Title: Glycine max Malate dehydrogenase (LOC100782567)

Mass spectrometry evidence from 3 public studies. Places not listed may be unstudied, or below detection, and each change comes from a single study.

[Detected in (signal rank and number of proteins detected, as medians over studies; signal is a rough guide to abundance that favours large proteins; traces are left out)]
  leaf | rank 290 of 1400 (2 studies, 220 to 360)
  leaf (Glycine max with Tetranychus urticae) | rank 370 of 840 (1 study)
  root | rank 1600 of 5500 (1 study)